# Haloferax volcanii menB – 1,4-dihydroxy-2-naphthoyl-CoA synthase [HVO_1465]

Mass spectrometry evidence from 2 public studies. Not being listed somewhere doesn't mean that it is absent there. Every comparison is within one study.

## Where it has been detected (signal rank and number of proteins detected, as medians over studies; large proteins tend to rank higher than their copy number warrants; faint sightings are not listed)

* cultured cells [#270 of 2200 (1 study)]

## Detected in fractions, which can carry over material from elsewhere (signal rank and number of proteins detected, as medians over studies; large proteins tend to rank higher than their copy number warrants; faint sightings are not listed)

* cultured cells, soluble fraction [#410 of 2200 (1 study)]
* cultured cells, membranes [#580 of 2200 (1 study)]